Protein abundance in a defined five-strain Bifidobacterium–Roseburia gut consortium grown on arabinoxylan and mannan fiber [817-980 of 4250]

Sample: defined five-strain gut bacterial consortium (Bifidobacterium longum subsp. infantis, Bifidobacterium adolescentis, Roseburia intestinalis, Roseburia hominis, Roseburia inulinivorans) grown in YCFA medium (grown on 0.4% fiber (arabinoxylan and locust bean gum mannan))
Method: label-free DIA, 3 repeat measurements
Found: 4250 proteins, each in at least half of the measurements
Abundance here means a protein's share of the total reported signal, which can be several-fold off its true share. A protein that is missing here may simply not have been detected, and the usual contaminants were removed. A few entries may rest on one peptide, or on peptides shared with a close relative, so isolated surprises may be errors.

{"rank": 817, "gene": "hisD", "protein": "Histidinol dehydrogenase", "matched species": "Roseburia intestinalis", "abundance (ppm)": 130}
{"rank": 818, "gene": "ilvB", "protein": "Acetolactate synthase", "matched species": "Roseburia intestinalis", "abundance (ppm)": 130}
{"rank": 819, "gene": "RIL182_01060", "protein": "HD domain protein", "matched species": "Roseburia intestinalis", "abundance (ppm)": 130}
{"rank": 820, "gene": "hflX", "protein": "GTPase HflX", "matched species": "Roseburia intestinalis", "abundance (ppm)": 130}
{"rank": 821, "gene": "rspR_2", "protein": "HTH-type transcriptional repressor RspR", "matched species": "Roseburia intestinalis", "abundance (ppm)": 130}
{"rank": 822, "gene": "dppA2", "protein": "ABC-type transporter", "matched species": "Bifidobacterium adolescentis", "abundance (ppm)": 130}
{"rank": 823, "gene": "def1", "protein": "Peptide deformylase", "matched species": "Roseburia intestinalis", "abundance (ppm)": 130}
{"rank": 824, "gene": "pgdS", "protein": "Gamma-DL-glutamyl hydrolase", "matched species": "Roseburia intestinalis", "abundance (ppm)": 130}
{"rank": 825, "gene": "xerC", "protein": "Tyrosine recombinase XerC", "matched species": "Roseburia hominis", "abundance (ppm)": 120}
{"rank": 826, "gene": "asrC", "protein": "4Fe-4S binding domain protein", "matched species": "Roseburia intestinalis", "abundance (ppm)": 120}
{"rank": 827, "gene": "menH_3", "protein": "2-succinyl-6-hydroxy-2, 4-cyclohexadiene-1-carboxylate synthase", "matched species": "Roseburia intestinalis", "abundance (ppm)": 120}
{"rank": 828, "gene": "agaSK_1", "protein": "Alpha-galactosidase", "matched species": "Roseburia intestinalis", "abundance (ppm)": 120}
{"rank": 829, "gene": "metN2", "protein": "Methionine import ATP-binding protein MetN 2", "matched species": "Roseburia intestinalis", "abundance (ppm)": 120}
{"rank": 830, "gene": "sdaAA", "protein": "L-serine dehydratase", "matched species": "Roseburia intestinalis", "abundance (ppm)": 120}
{"rank": 831, "gene": "murC", "protein": "UDP-N-acetylmuramate--L-alanine ligase", "matched species": "Roseburia intestinalis", "abundance (ppm)": 120}
{"rank": 832, "gene": "RHOM_08235", "protein": "Ribose-5-phosphate isomerase C-terminal domain-containing protein", "matched species": "Roseburia hominis", "abundance (ppm)": 120}
{"rank": 833, "gene": "tsf", "protein": "Elongation factor Ts", "matched species": "Bifidobacterium longum", "abundance (ppm)": 120}
{"rank": 834, "gene": "RIL182_03040", "protein": "DUF1292 domain-containing protein", "matched species": "Roseburia intestinalis", "abundance (ppm)": 120}
{"rank": 835, "gene": "ruvB", "protein": "Holliday junction branch migration complex subunit RuvB", "matched species": "Roseburia hominis", "abundance (ppm)": 120}
{"rank": 836, "gene": "RIL182_00807", "protein": "Glycosyltransferase", "matched species": "Roseburia intestinalis", "abundance (ppm)": 120}
{"rank": 837, "gene": "proA", "protein": "Gamma-glutamyl phosphate reductase", "matched species": "Roseburia intestinalis", "abundance (ppm)": 120}
{"rank": 838, "gene": "trxB_2", "protein": "Thioredoxin reductase", "matched species": "Roseburia intestinalis", "abundance (ppm)": 120}
{"rank": 839, "gene": "dxs_2", "protein": "1-deoxy-D-xylulose-5-phosphate synthase", "matched species": "Roseburia intestinalis", "abundance (ppm)": 120}
{"rank": 840, "gene": "RIL182_03092", "protein": "Acyl-CoA thioester hydrolase, YbgC/YbaW family", "matched species": "Roseburia intestinalis", "abundance (ppm)": 120}
{"rank": 841, "gene": "RIL182_02126", "protein": "YlxR domain-containing protein", "matched species": "Roseburia intestinalis", "abundance (ppm)": 120}
{"rank": 842, "gene": "cdaR_1", "protein": "Carbohydrate diacid regulator", "matched species": "Roseburia intestinalis", "abundance (ppm)": 120}
{"rank": 843, "gene": "gatC", "protein": "Aspartyl/glutamyl-tRNA(Asn/Gln) amidotransferase subunit C", "matched species": "Roseburia intestinalis", "abundance (ppm)": 120}
{"rank": 844, "gene": "rny", "protein": "Ribonuclease Y", "matched species": "Roseburia hominis", "abundance (ppm)": 120}
{"rank": 845, "gene": "ppk_2", "protein": "Polyphosphate kinase", "matched species": "Roseburia intestinalis", "abundance (ppm)": 120}
{"rank": 846, "gene": "RHOM_07305", "protein": "Oligopeptidase F", "matched species": "Roseburia hominis", "abundance (ppm)": 120}
{"rank": 847, "gene": "flgE", "protein": "Flagellar hook protein FlgE", "matched species": "Roseburia intestinalis", "abundance (ppm)": 120}
{"rank": 848, "gene": "thrH", "protein": "phosphoserine phosphatase", "matched species": "Roseburia intestinalis", "abundance (ppm)": 120}
{"rank": 849, "gene": "pth", "protein": "Peptidyl-tRNA hydrolase", "matched species": "Roseburia intestinalis", "abundance (ppm)": 120}
{"rank": 850, "gene": "appA", "protein": "Oligopeptide-binding protein AppA", "matched species": "Roseburia intestinalis", "abundance (ppm)": 120}
{"rank": 851, "gene": "purF_2", "protein": "Amidophosphoribosyltransferase", "matched species": "Roseburia intestinalis", "abundance (ppm)": 120}
{"rank": 852, "gene": "gpsA", "protein": "Glycerol-3-phosphate dehydrogenase", "matched species": "Roseburia hominis", "abundance (ppm)": 120}
{"rank": 853, "gene": "pspA", "protein": "Phosphoglycerate mutase family protein", "matched species": "Roseburia intestinalis", "abundance (ppm)": 120}
{"rank": 854, "gene": "RHOM_03025", "protein": "Oligopeptide/dipeptide ABC transporter, ATPase subunit", "matched species": "Roseburia hominis", "abundance (ppm)": 120}
{"rank": 855, "gene": "feoA", "protein": "Fe(2+) transport protein A", "matched species": "Roseburia intestinalis", "abundance (ppm)": 120}
{"rank": 856, "gene": "RIL182_03377", "protein": "Phosphoesterase", "matched species": "Roseburia intestinalis", "abundance (ppm)": 120}
{"rank": 857, "gene": "RIL182_01188", "protein": "Glycosyl hydrolase, family 43", "matched species": "Roseburia intestinalis", "abundance (ppm)": 110}
{"rank": 858, "gene": "ispE", "protein": "4-diphosphocytidyl-2-C-methyl-D-erythritol kinase", "matched species": "Roseburia intestinalis", "abundance (ppm)": 110}
{"rank": 859, "gene": "yabJ", "protein": "2-iminobutanoate/2-iminopropanoate deaminase", "matched species": "Roseburia intestinalis", "abundance (ppm)": 110}
{"rank": 860, "gene": "map", "protein": "Methionine aminopeptidase", "matched species": "Roseburia intestinalis", "abundance (ppm)": 110}
{"rank": 861, "gene": "cmk_6", "protein": "Cytidylate kinase", "matched species": "Roseburia intestinalis", "abundance (ppm)": 110}
{"rank": 862, "gene": "cbpA_1", "protein": "Cellobiose phosphorylase", "matched species": "Roseburia intestinalis", "abundance (ppm)": 110}
{"rank": 863, "gene": "RIL182_04070", "protein": "Flavodoxin-like domain-containing protein", "matched species": "Roseburia intestinalis", "abundance (ppm)": 110}
{"rank": 864, "gene": "RIL182_01185", "protein": "Glycosyl hydrolase family 8", "matched species": "Roseburia intestinalis", "abundance (ppm)": 110}
{"rank": 865, "gene": "C0FRF7", "protein": "DUF4315 family protein", "matched species": "Roseburia inulinivorans", "abundance (ppm)": 110}
{"rank": 866, "gene": "eda", "protein": "2-dehydro-3-deoxy-phosphogluconate aldolase", "matched species": "Roseburia intestinalis", "abundance (ppm)": 110}
{"rank": 867, "gene": "RIL182_02077", "protein": "FIST domain-containing protein", "matched species": "Roseburia intestinalis", "abundance (ppm)": 110}
{"rank": 868, "gene": "metE", "protein": "5-methyltetrahydropteroyltriglutamate--homocysteine methyltransferase", "matched species": "Bifidobacterium adolescentis", "abundance (ppm)": 110}
{"rank": 869, "gene": "dnaC_4", "protein": "Replicative DNA helicase", "matched species": "Roseburia intestinalis", "abundance (ppm)": 110}
{"rank": 870, "gene": "gltB_1", "protein": "Glutamate synthase", "matched species": "Roseburia intestinalis", "abundance (ppm)": 110}
{"rank": 871, "gene": "metB", "protein": "Aluminum resistance protein", "matched species": "Roseburia intestinalis", "abundance (ppm)": 110}
{"rank": 872, "gene": "phnC", "protein": "Phosphate-import ATP-binding protein PhnC", "matched species": "Roseburia intestinalis", "abundance (ppm)": 110}
{"rank": 873, "gene": "ybiT_3", "protein": "ABC transporter ATP-binding protein YbiT", "matched species": "Roseburia intestinalis", "abundance (ppm)": 110}
{"rank": 874, "gene": "galT", "protein": "Galactose-1-phosphate uridylyltransferase", "matched species": "Roseburia intestinalis", "abundance (ppm)": 110}
{"rank": 875, "gene": "punA", "protein": "Purine nucleoside phosphorylase", "matched species": "Roseburia intestinalis", "abundance (ppm)": 110}
{"rank": 876, "gene": "nadE_1", "protein": "Glutamine-dependent NAD(+) synthetase", "matched species": "Roseburia intestinalis", "abundance (ppm)": 110}
{"rank": 877, "gene": "C7GCW3", "protein": "GNAT family acetyltransferase", "matched species": "Roseburia intestinalis", "abundance (ppm)": 110}
{"rank": 878, "gene": "nrnA", "protein": "Bifunctional oligoribonuclease and PAP phosphatase NrnA", "matched species": "Roseburia intestinalis", "abundance (ppm)": 110}
{"rank": 879, "gene": "fmt", "protein": "Methionyl-tRNA formyltransferase", "matched species": "Roseburia intestinalis", "abundance (ppm)": 110}
{"rank": 880, "gene": "eno", "protein": "Enolase", "matched species": "Roseburia hominis", "abundance (ppm)": 110}
{"rank": 881, "gene": "mglA_2", "protein": "Galactose/methyl galactoside import ATP-binding protein MglA", "matched species": "Roseburia intestinalis", "abundance (ppm)": 110}
{"rank": 882, "gene": "recF_3", "protein": "DNA replication and repair protein RecF", "matched species": "Roseburia intestinalis", "abundance (ppm)": 110}
{"rank": 883, "gene": "uvrA_1", "protein": "UvrABC system protein A", "matched species": "Roseburia intestinalis", "abundance (ppm)": 110}
{"rank": 884, "gene": "thiC", "protein": "Phosphomethylpyrimidine synthase", "matched species": "Roseburia intestinalis", "abundance (ppm)": 110}
{"rank": 885, "gene": "RHOM_08370", "protein": "protein-glutamate O-methyltransferase", "matched species": "Roseburia hominis", "abundance (ppm)": 110}
{"rank": 886, "gene": "RHOM_02240", "protein": "Metallopeptidase M23 family protein", "matched species": "Roseburia hominis", "abundance (ppm)": 110}
{"rank": 887, "gene": "RHOM_06750", "protein": "Putative oxidoreductase", "matched species": "Roseburia hominis", "abundance (ppm)": 110}
{"rank": 888, "gene": "RIL182_01480", "protein": "Beta-1,4-mannooligosaccharide phosphorylase", "matched species": "Roseburia intestinalis", "abundance (ppm)": 110}
{"rank": 889, "gene": "RIL182_03864", "protein": "Phospholipase, patatin family", "matched species": "Roseburia intestinalis", "abundance (ppm)": 110}
{"rank": 890, "gene": "proS_1", "protein": "Proline--tRNA ligase", "matched species": "Roseburia intestinalis", "abundance (ppm)": 110}
{"rank": 891, "gene": "RHOM_06955", "protein": "Na+-transporting two-sector ATPase", "matched species": "Roseburia hominis", "abundance (ppm)": 100}
{"rank": 892, "gene": "trpB_2", "protein": "Tryptophan synthase beta chain", "matched species": "Roseburia intestinalis", "abundance (ppm)": 100}
{"rank": 893, "gene": "glgB", "protein": "1,4-alpha-glucan branching enzyme GlgB", "matched species": "Roseburia intestinalis", "abundance (ppm)": 100}
{"rank": 894, "gene": "RHOM_08650", "protein": "Bmp family protein", "matched species": "Roseburia hominis", "abundance (ppm)": 100}
{"rank": 895, "gene": "groEL", "protein": "Chaperonin GroEL", "matched species": "Bifidobacterium longum", "abundance (ppm)": 100}
{"rank": 896, "gene": "rpmE", "protein": "Large ribosomal subunit protein bL31", "matched species": "Bifidobacterium longum", "abundance (ppm)": 100}
{"rank": 897, "gene": "alaS_2", "protein": "Alanine--tRNA ligase", "matched species": "Roseburia intestinalis", "abundance (ppm)": 100}
{"rank": 898, "gene": "pepT", "protein": "Peptidase T", "matched species": "Roseburia intestinalis", "abundance (ppm)": 100}
{"rank": 899, "gene": "Blon_0335", "protein": "Putative transcriptional regulator, MerR family", "matched species": "Bifidobacterium longum", "abundance (ppm)": 100}
{"rank": 900, "gene": "RIL182_00754", "protein": "Chain length determinant protein", "matched species": "Roseburia intestinalis", "abundance (ppm)": 100}
{"rank": 901, "gene": "RHOM_06020", "protein": "L-ribulokinase (Putative)", "matched species": "Roseburia hominis", "abundance (ppm)": 100}
{"rank": 902, "gene": "RIL182_03710", "protein": "Molecular chaperone", "matched species": "Roseburia intestinalis", "abundance (ppm)": 100}
{"rank": 903, "gene": "RHOM_11500", "protein": "N-acetylglucosamine-6-phosphate deacetylase", "matched species": "Roseburia hominis", "abundance (ppm)": 100}
{"rank": 904, "gene": "ctpB", "protein": "Carboxy-terminal processing protease CtpB", "matched species": "Roseburia intestinalis", "abundance (ppm)": 100}
{"rank": 905, "gene": "BAD_0856", "protein": "choloylglycine hydrolase", "matched species": "Bifidobacterium adolescentis", "abundance (ppm)": 100}
{"rank": 906, "gene": "rpmD", "protein": "Large ribosomal subunit protein uL30", "matched species": "Bifidobacterium longum", "abundance (ppm)": 100}
{"rank": 907, "gene": "rplJ", "protein": "Large ribosomal subunit protein uL10", "matched species": "Bifidobacterium longum", "abundance (ppm)": 100}
{"rank": 908, "gene": "thiH_2", "protein": "2-iminoacetate synthase", "matched species": "Roseburia intestinalis", "abundance (ppm)": 100}
{"rank": 909, "gene": "cutS", "protein": "2Fe-2S iron-sulfur cluster-binding domain protein", "matched species": "Roseburia intestinalis", "abundance (ppm)": 100}
{"rank": 910, "gene": "ROSEINA2194_04131", "protein": "cysteine-S-conjugate beta-lyase", "matched species": "Roseburia inulinivorans", "abundance (ppm)": 100}
{"rank": 911, "gene": "dapF", "protein": "Diaminopimelate epimerase", "matched species": "Roseburia intestinalis", "abundance (ppm)": 100}
{"rank": 912, "gene": "RHOM_06040", "protein": "Transketolase domain protein", "matched species": "Roseburia hominis", "abundance (ppm)": 99}
{"rank": 913, "gene": "rpsQ", "protein": "Small ribosomal subunit protein uS17", "matched species": "Bifidobacterium longum", "abundance (ppm)": 99}
{"rank": 914, "gene": "RIL182_03499", "protein": "AIM24 family protein", "matched species": "Roseburia intestinalis", "abundance (ppm)": 99}
{"rank": 915, "gene": "RHOM_09245", "protein": "SEC-C domain-containing protein", "matched species": "Roseburia hominis", "abundance (ppm)": 99}
{"rank": 916, "gene": "cheC", "protein": "CheC-like family protein", "matched species": "Roseburia intestinalis", "abundance (ppm)": 98}
{"rank": 917, "gene": "rpsP", "protein": "Small ribosomal subunit protein bS16", "matched species": "Bifidobacterium longum", "abundance (ppm)": 98}
{"rank": 918, "gene": "RIL182_01717", "protein": "ABC transporter ATP-binding protein", "matched species": "Roseburia intestinalis", "abundance (ppm)": 98}
{"rank": 919, "gene": "RHOM_06785", "protein": "Methyl-accepting chemotaxis sensory transducer", "matched species": "Roseburia hominis", "abundance (ppm)": 98}
{"rank": 920, "gene": "uxaB", "protein": "Altronate oxidoreductase", "matched species": "Roseburia intestinalis", "abundance (ppm)": 98}
{"rank": 921, "gene": "flaD", "protein": "Flagellin", "matched species": "Roseburia intestinalis", "abundance (ppm)": 97}
{"rank": 922, "gene": "apeB", "protein": "M18 family aminopeptidase", "matched species": "Roseburia intestinalis", "abundance (ppm)": 97}
{"rank": 923, "gene": "rfbB_2", "protein": "NAD dependent epimerase/dehydratase family protein", "matched species": "Roseburia intestinalis", "abundance (ppm)": 97}
{"rank": 924, "gene": "yvcJ", "protein": "Nucleotide-binding protein YvcJ", "matched species": "Roseburia intestinalis", "abundance (ppm)": 96}
{"rank": 925, "gene": "RIL182_00845", "protein": "Flagellar Assembly Protein A N-terminal region domain-containing protein", "matched species": "Roseburia intestinalis", "abundance (ppm)": 96}
{"rank": 926, "gene": "udk_1", "protein": "Uridine kinase", "matched species": "Roseburia intestinalis", "abundance (ppm)": 96}
{"rank": 927, "gene": "rny_1", "protein": "Ribonuclease Y", "matched species": "Roseburia intestinalis", "abundance (ppm)": 96}
{"rank": 928, "gene": "RIL182_01722", "protein": "SH3 domain protein", "matched species": "Roseburia intestinalis", "abundance (ppm)": 96}
{"rank": 929, "gene": "ecfA1", "protein": "Energy-coupling factor transporter ATP-binding protein EcfA1", "matched species": "Roseburia intestinalis", "abundance (ppm)": 96}
{"rank": 930, "gene": "RHOM_06985", "protein": "Flagellar hook protein FlgE", "matched species": "Roseburia hominis", "abundance (ppm)": 96}
{"rank": 931, "gene": "yitU", "protein": "5-amino-6-(5-phospho-D-ribitylamino)uracil phosphatase YitU", "matched species": "Roseburia intestinalis", "abundance (ppm)": 95}
{"rank": 932, "gene": "RIL182_00355", "protein": "Response regulator", "matched species": "Roseburia intestinalis", "abundance (ppm)": 95}
{"rank": 933, "gene": "udk_2", "protein": "Uridine kinase", "matched species": "Roseburia intestinalis", "abundance (ppm)": 95}
{"rank": 934, "gene": "rdgB", "protein": "dITP/XTP pyrophosphatase", "matched species": "Roseburia intestinalis", "abundance (ppm)": 95}
{"rank": 935, "gene": "A0AAQ2Z812", "protein": "Uncharacterized protein", "matched species": "Roseburia intestinalis", "abundance (ppm)": 95}
{"rank": 936, "gene": "gatA", "protein": "Glutamyl-tRNA(Gln) amidotransferase subunit A", "matched species": "Roseburia intestinalis", "abundance (ppm)": 95}
{"rank": 937, "gene": "rlmL_1", "protein": "Ribosomal RNA large subunit methyltransferase K/L", "matched species": "Roseburia intestinalis", "abundance (ppm)": 95}
{"rank": 938, "gene": "RHOM_09500", "protein": "Electron transfer flavoprotein small subunit", "matched species": "Roseburia hominis", "abundance (ppm)": 95}
{"rank": 939, "gene": "rnz", "protein": "Ribonuclease Z", "matched species": "Roseburia intestinalis", "abundance (ppm)": 95}
{"rank": 940, "gene": "RHOM_05560", "protein": "DUF2225 domain-containing protein", "matched species": "Roseburia hominis", "abundance (ppm)": 94}
{"rank": 941, "gene": "FbpA", "protein": "Rqc2 homolog RqcH", "matched species": "Roseburia intestinalis", "abundance (ppm)": 94}
{"rank": 942, "gene": "fliF", "protein": "Flagellar M-ring protein", "matched species": "Roseburia intestinalis", "abundance (ppm)": 94}
{"rank": 943, "gene": "RHOM_05285", "protein": "Glutamine synthetase", "matched species": "Roseburia hominis", "abundance (ppm)": 93}
{"rank": 944, "gene": "fliI", "protein": "ATP synthase YscN", "matched species": "Roseburia intestinalis", "abundance (ppm)": 93}
{"rank": 945, "gene": "scrK", "protein": "Fructokinase", "matched species": "Roseburia intestinalis", "abundance (ppm)": 93}
{"rank": 946, "gene": "RHOM_05925", "protein": "AAA+ ATPase domain-containing protein", "matched species": "Roseburia hominis", "abundance (ppm)": 93}
{"rank": 947, "gene": "RHOM_02420", "protein": "Sarcosine oxidase alpha subunit", "matched species": "Roseburia hominis", "abundance (ppm)": 92}
{"rank": 948, "gene": "RHOM_11705", "protein": "ABC transporter (ATP-binding protein)", "matched species": "Roseburia hominis", "abundance (ppm)": 92}
{"rank": 949, "gene": "yqeG", "protein": "HAD phosphatase, family IIIA", "matched species": "Roseburia intestinalis", "abundance (ppm)": 92}
{"rank": 950, "gene": "RHOM_09130", "protein": "O-acetylhomoserine/O-acetylserine sulfhydrylase", "matched species": "Roseburia hominis", "abundance (ppm)": 92}
{"rank": 951, "gene": "leuD", "protein": "3-isopropylmalate dehydratase small subunit", "matched species": "Roseburia intestinalis", "abundance (ppm)": 92}
{"rank": 952, "gene": "relA", "protein": "GTP diphosphokinase", "matched species": "Roseburia intestinalis", "abundance (ppm)": 91}
{"rank": 953, "gene": "yrrK", "protein": "Putative pre-16S rRNA nuclease", "matched species": "Roseburia intestinalis", "abundance (ppm)": 91}
{"rank": 954, "gene": "RIL182_02197", "protein": "Flagellar protein (FlbD)", "matched species": "Roseburia intestinalis", "abundance (ppm)": 91}
{"rank": 955, "gene": "RIL182_01681", "protein": "Uncharacterized protein", "matched species": "Roseburia intestinalis", "abundance (ppm)": 91}
{"rank": 956, "gene": "ysnE", "protein": "Acetyltransferase, GNAT family", "matched species": "Roseburia intestinalis", "abundance (ppm)": 91}
{"rank": 957, "gene": "Blon_1096", "protein": "Transketolase", "matched species": "Bifidobacterium longum", "abundance (ppm)": 91}
{"rank": 958, "gene": "RHOM_09495", "protein": "Electron transfer flavoprotein alpha subunit", "matched species": "Roseburia hominis", "abundance (ppm)": 91}
{"rank": 959, "gene": "rsmG", "protein": "Ribosomal RNA small subunit methyltransferase G", "matched species": "Roseburia intestinalis", "abundance (ppm)": 91}
{"rank": 960, "gene": "smc_6", "protein": "Chromosome partition protein Smc", "matched species": "Roseburia intestinalis", "abundance (ppm)": 91}
{"rank": 961, "gene": "Blon_1745", "protein": "Pyruvate kinase", "matched species": "Bifidobacterium longum", "abundance (ppm)": 91}
{"rank": 962, "gene": "RHOM_14390", "protein": "Phosphate acetyltransferase", "matched species": "Roseburia hominis", "abundance (ppm)": 90}
{"rank": 963, "gene": "RIL182_01380", "protein": "Uncharacterized protein", "matched species": "Roseburia intestinalis", "abundance (ppm)": 90}
{"rank": 964, "gene": "ribD_2", "protein": "Cytidine and deoxycytidylate deaminase zinc-binding region", "matched species": "Roseburia intestinalis", "abundance (ppm)": 90}
{"rank": 965, "gene": "RHOM_03310", "protein": "Carbamate kinase", "matched species": "Roseburia hominis", "abundance (ppm)": 90}
{"rank": 966, "gene": "ykuL", "protein": "CBS domain-containing protein YkuL", "matched species": "Roseburia intestinalis", "abundance (ppm)": 90}
{"rank": 967, "gene": "RIL182_00539", "protein": "PD-(D/E)XK nuclease family transposase", "matched species": "Roseburia intestinalis", "abundance (ppm)": 89}
{"rank": 968, "gene": "aguB", "protein": "N-carbamoyl-D-amino acid hydrolase", "matched species": "Roseburia intestinalis", "abundance (ppm)": 89}
{"rank": 969, "gene": "RIL182_02145", "protein": "AAA+ ATPase domain-containing protein", "matched species": "Roseburia intestinalis", "abundance (ppm)": 89}
{"rank": 970, "gene": "rlmN_1", "protein": "Probable dual-specificity RNA methyltransferase RlmN", "matched species": "Roseburia intestinalis", "abundance (ppm)": 89}
{"rank": 971, "gene": "RHOM_03180", "protein": "Extracellular solute-binding protein", "matched species": "Roseburia hominis", "abundance (ppm)": 89}
{"rank": 972, "gene": "RHOM_16700", "protein": "PSP1 C-terminal domain-containing protein", "matched species": "Roseburia hominis", "abundance (ppm)": 89}
{"rank": 973, "gene": "secD", "protein": "Multifunctional fusion protein", "matched species": "Roseburia intestinalis", "abundance (ppm)": 88}
{"rank": 974, "gene": "rpmC", "protein": "Large ribosomal subunit protein uL29", "matched species": "Bifidobacterium longum", "abundance (ppm)": 88}
{"rank": 975, "gene": "rumA", "protein": "23S rRNA (Uracil-5-)-methyltransferase RumA", "matched species": "Roseburia intestinalis", "abundance (ppm)": 88}
{"rank": 976, "gene": "ispF", "protein": "2-C-methyl-D-erythritol 2,4-cyclodiphosphate synthase", "matched species": "Roseburia intestinalis", "abundance (ppm)": 88}
{"rank": 977, "gene": "RIL182_02836", "protein": "IgA Peptidase M64", "matched species": "Roseburia intestinalis", "abundance (ppm)": 87}
{"rank": 978, "gene": "RHOM_09315", "protein": "Methyl-accepting chemotaxis protein", "matched species": "Roseburia hominis", "abundance (ppm)": 87}
{"rank": 979, "gene": "hisE", "protein": "Histidine biosynthesis bifunctional protein HisIE", "matched species": "Roseburia intestinalis", "abundance (ppm)": 87}
{"rank": 980, "gene": "RIL182_00176", "protein": "Uncharacterized protein", "matched species": "Roseburia intestinalis", "abundance (ppm)": 87}